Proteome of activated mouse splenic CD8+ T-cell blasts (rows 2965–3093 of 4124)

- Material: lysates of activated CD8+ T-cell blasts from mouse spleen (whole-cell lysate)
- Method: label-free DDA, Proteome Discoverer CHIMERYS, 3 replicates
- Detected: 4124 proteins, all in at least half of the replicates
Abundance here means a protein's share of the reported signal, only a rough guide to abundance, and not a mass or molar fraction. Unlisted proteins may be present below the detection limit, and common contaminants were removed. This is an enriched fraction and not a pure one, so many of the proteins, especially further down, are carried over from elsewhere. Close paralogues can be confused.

gene name,name,amount (ppm),detected in,usual location
Abt1,Activator of basal transcription 1,9.1,3/3,nucleus and nucleolus
Srek1,Splicing regulatory glutamine/lysine-rich protein 1,9.1,3/3,nucleus
Pgrmc1,Membrane-associated progesterone receptor component 1,9,3/3,microsome membrane and endoplasmic reticulum
Traf7,E3 ubiquitin-protein ligase TRAF7,9,3/3,cytoplasmic vesicle and cytoplasm
Nrm,Nurim,9,3/3,nucleus
Nfkbid,NF-kappa-B inhibitor delta,9,3/3,nucleus
Rbl1,Retinoblastoma-like protein 1,9,3/3,nucleus
Bnip1,Vesicle transport protein SEC20,9,3/3,endoplasmic reticulum and mitochondrion
Mrps10,Small ribosomal subunit protein uS10m,9,3/3,mitochondrion
Dmap1,DNA methyltransferase 1-associated protein 1,9,3/3,nucleus and cytoplasm
Orc4,Origin recognition complex subunit 4,9,3/3,nucleus
Anapc2,Anaphase-promoting complex subunit 2,8.9,3/3,
Riok1,Serine/threonine-protein kinase RIO1,8.9,3/3,cytoplasm and cytosol
Tbc1d10b,TBC1 domain family member 10B,8.9,3/3,cytoplasm
Rcsd1,CapZ-interacting protein,8.9,3/3,
Lat,Linker for activation of T-cells family member 1,8.9,3/3,cell membrane
Aurka,Aurora kinase A,8.9,3/3,cytoplasm and cytoskeleton
Acss1,"Acetyl-coenzyme A synthetase 2-like, mitochondrial",8.9,3/3,mitochondrion
Hibadh,"3-hydroxyisobutyrate dehydrogenase, mitochondrial",8.9,3/3,mitochondrion
Hddc2,5'-deoxynucleotidase HDDC2,8.9,3/3,
Polr2f,"DNA-directed RNA polymerases I, II, and III subunit RPABC2",8.8,3/3,nucleus and nucleolus
Cpsf7,Cleavage and polyadenylation specificity factor subunit 7,8.8,3/3,nucleus and cytoplasm
Ankrd13a,Ankyrin repeat domain-containing protein 13A,8.8,3/3,cell membrane and late endosome
Nde1,Nuclear distribution protein nudE homolog 1,8.8,3/3,cytoplasm and cytoskeleton
Exoc5,Exocyst complex component 5,8.8,3/3,cytoplasm and midbody
Tgfbr2,TGF-beta receptor type-2,8.8,3/3,cell membrane and membrane raft
Msmo1,Methylsterol monooxygenase 1,8.8,3/3,endoplasmic reticulum
Opa1,"Dynamin-like GTPase OPA1, mitochondrial",8.8,3/3,mitochondrion
Cd226,CD226 antigen,8.7,3/3,cell membrane
Smc5,Structural maintenance of chromosomes protein 5,8.7,3/3,nucleus and chromosome
Rrp15,RRP15-like protein,8.7,3/3,
Nol8,Nucleolar protein 8,8.7,2/3,nucleus and nucleolus
Gba1,Lysosomal acid glucosylceramidase,8.7,3/3,lysosome
Ddb2,DNA damage-binding protein 2,8.7,3/3,nucleus and chromosome
Bcl2l11,Bcl-2-like protein 11,8.7,3/3,membrane and mitochondrion
Znf638,Zinc finger protein 638,8.7,3/3,nucleus
Ndufb3,NADH dehydrogenase [ubiquinone] 1 beta subcomplex subunit 3,8.7,3/3,mitochondrion
Fbxo3,F-box only protein 3,8.7,3/3,nucleus
Exoc4,Exocyst complex component 4,8.7,3/3,midbody and midbody ring
Atp2b4,Plasma membrane calcium-transporting ATPase 4,8.6,3/3,membrane and cell projection
Ciao3,Cytosolic iron-sulfur assembly component 3,8.6,3/3,
Sla,Src-like-adapter,8.6,3/3,cytoplasm and endosome
Cdc20,Cell division cycle protein 20 homolog,8.6,3/3,cytoplasm and cytoskeleton
Enpp1,Ectonucleotide pyrophosphatase/phosphodiesterase family member 1,8.6,3/3,cell membrane and basolateral cell membrane
Uap1,UDP-N-acetylhexosamine pyrophosphorylase,8.6,3/3,cytoplasm and cytosol
Khnyn,Protein KHNYN,8.6,2/3,
Erg28,Ergosterol biosynthetic protein 28 homolog,8.6,3/3,endoplasmic reticulum
Ipo11,Importin-11,8.6,3/3,cytoplasm and nucleus
Aen,Apoptosis-enhancing nuclease,8.5,3/3,nucleus and nucleolus
Rtf1,RNA polymerase-associated protein RTF1 homolog,8.5,2/3,nucleus and nucleoplasm
Cnot2,CCR4-NOT transcription complex subunit 2,8.5,2/3,cytoplasm and nucleus
Mrps25,Small ribosomal subunit protein mS25,8.5,3/3,mitochondrion
Ints14,Integrator complex subunit 14,8.5,3/3,nucleus
Slfn9,Schlafen family member 9,8.5,2/3,cytoplasm
Rnaset2a,Ribonuclease T2-A,8.5,3/3,secreted and lysosome
Atp1b1,Sodium/potassium-transporting ATPase subunit beta-1,8.5,3/3,cell membrane and apical cell membrane
Mkln1,Muskelin,8.5,3/3,cytoplasm and cytosol
Fam114a2,Protein FAM114A2,8.5,3/3,
Zng1,Zinc-regulated GTPase metalloprotein activator 1,8.5,3/3,nucleus
Cdca3,Cell division cycle-associated protein 3,8.5,3/3,cytoplasm and cytosol
Ltv1,Protein LTV1 homolog,8.5,3/3,
Zmiz1,Zinc finger MIZ domain-containing protein 1,8.5,3/3,nucleus and nucleoplasm
Htatsf1,17S U2 SnRNP complex component HTATSF1,8.5,3/3,nucleus and chromosome
Smg6,Telomerase-binding protein EST1A,8.4,3/3,nucleus and nucleolus
Anapc4,Anaphase-promoting complex subunit 4,8.4,3/3,nucleus
Gigyf1,GRB10-interacting GYF protein 1,8.4,3/3,
Micos13,MICOS complex subunit MIC13,8.4,3/3,mitochondrion
Slc25a24,Mitochondrial adenyl nucleotide antiporter SLC25A24,8.4,3/3,mitochondrion
Tmem259,Membralin,8.4,3/3,endoplasmic reticulum
Xdh,Xanthine dehydrogenase/oxidase,8.4,3/3,cytoplasm and peroxisome
Rps6ka5,Ribosomal protein S6 kinase alpha-5,8.4,3/3,nucleus
Iah1,Isoamyl acetate-hydrolyzing esterase 1 homolog,8.4,3/3,
Ndufb4,NADH dehydrogenase [ubiquinone] 1 beta subcomplex subunit 4,8.4,3/3,mitochondrion
Osbpl8,Oxysterol-binding protein-related protein 8,8.4,3/3,endoplasmic reticulum and nucleus
Zfp36l1,mRNA decay activator protein ZFP36L1,8.4,3/3,nucleus and cytoplasm
Tnpo2,Transportin-2,8.4,3/3,cytoplasm and nucleus
Gzmc,Granzyme C,8.3,3/3,cytolytic granule
Trrap,Transformation/transcription domain-associated protein,8.3,2/3,nucleus
Gigyf2,GRB10-interacting GYF protein 2,8.3,3/3,
Lrba,Lipopolysaccharide-responsive and beige-like anchor protein,8.3,3/3,cell membrane and endoplasmic reticulum
Carnmt1,Carnosine N-methyltransferase,8.3,3/3,cytoplasm and cytosol
Casp6,Caspase-6,8.3,3/3,cytoplasm and nucleus
Rad23a,UV excision repair protein RAD23 homolog A,8.3,3/3,nucleus
Ube2e1,Ubiquitin-conjugating enzyme E2 E1,8.3,3/3,nucleus
Pccb,"Propionyl-CoA carboxylase beta chain, mitochondrial",8.3,3/3,mitochondrion
Slc1a4,Neutral amino acid transporter A,8.3,3/3,membrane and melanosome
Mob4,MOB-like protein phocein,8.2,3/3,cytoplasm and perinuclear region
Pik3c3,Phosphatidylinositol 3-kinase catalytic subunit type 3,8.2,3/3,midbody and late endosome
Tex2,Testis-expressed protein 2,8.2,3/3,endoplasmic reticulum and nucleus
Golga7,Golgin subfamily A member 7,8.2,3/3,Golgi
Aida,"Axin interactor, dorsalization-associated protein",8.2,3/3,
Polr3c,DNA-directed RNA polymerase III subunit RPC3,8.2,3/3,nucleus
Tgfb1,Transforming growth factor beta-1 proprotein,8.2,3/3,secreted and extracellular space
Prc1,Protein regulator of cytokinesis 1,8.1,3/3,nucleus and cytoplasm
Grsf1,G-rich sequence factor 1,8.1,3/3,mitochondrion
Rraga,Ras-related GTP-binding protein A,8.1,3/3,cytoplasm and nucleus
Ndufb6,NADH dehydrogenase [ubiquinone] 1 beta subcomplex subunit 6,8.1,3/3,mitochondrion
Ttyh3,Protein tweety homolog 3,8.1,3/3,cell membrane
Uqcrh,"Cytochrome b-c1 complex subunit 6, mitochondrial",8.1,3/3,mitochondrion
Ldlr,Low-density lipoprotein receptor,8.1,3/3,cell membrane and membrane
Uqcrq,Cytochrome b-c1 complex subunit 8,8.1,3/3,mitochondrion
Ndufa11,NADH dehydrogenase [ubiquinone] 1 alpha subcomplex subunit 11,8.1,3/3,mitochondrion
Mrps2,Small ribosomal subunit protein uS2m,8.1,3/3,mitochondrion
Chd2,Chromodomain-helicase-DNA-binding protein 2,8.1,3/3,nucleus
Fbxo9,F-box only protein 9,8,3/3,cytoplasm
Thada,tRNA (32-2'-O)-methyltransferase regulator THADA,8,3/3,
Mrpl41,Large ribosomal subunit protein mL41,8,3/3,mitochondrion
Tmem209,Transmembrane protein 209,8,3/3,membrane and nucleus
Adi1,Acireductone dioxygenase,8,3/3,cytoplasm and nucleus
Stx12,Syntaxin-12,8,3/3,endosome membrane and Golgi
Ube2a,Ubiquitin-conjugating enzyme E2 A,8,2/3,late endosome and lysosome
Eef1a2,Elongation factor 1-alpha 2,8,3/3,endoplasmic reticulum
Tango2,Transport and Golgi organization 2 homolog,8,3/3,cytoplasm and mitochondrion
Trmt1,tRNA (guanine(26)-N(2))-dimethyltransferase,8,3/3,mitochondrion and nucleus
Scamp2,Secretory carrier-associated membrane protein 2,8,3/3,Golgi and recycling endosome membrane
Pcnp,PEST proteolytic signal-containing nuclear protein,8,3/3,nucleus
Mob2,MOB kinase activator 2,7.9,3/3,nucleus and cytoplasm
Cenpu,Centromere protein U,7.9,3/3,cytoplasm and nucleus
Tcf20,Transcription factor 20,7.9,3/3,nucleus
Ttc27,Tetratricopeptide repeat protein 27,7.9,3/3,
Trmt61a,tRNA (adenine(58)-N(1))-methyltransferase catalytic subunit TRMT61A,7.9,3/3,nucleus
Gale,UDP-glucose 4-epimerase,7.9,3/3,
Sema7a,Semaphorin-7A,7.8,3/3,cell membrane
Gpn1,GPN-loop GTPase 1,7.8,3/3,cytoplasm and nucleus
Rps29,Small ribosomal subunit protein uS14,7.8,3/3,cytoplasm and cytosol
Il2,Interleukin-2,7.8,3/3,secreted
Ctdspl2,CTD small phosphatase-like protein 2,7.8,3/3,
Sirt2,NAD-dependent protein deacetylase sirtuin-2,7.8,3/3,nucleus and cytoplasm
Ppp1r10,Serine/threonine-protein phosphatase 1 regulatory subunit 10,7.8,3/3,nucleus and chromosome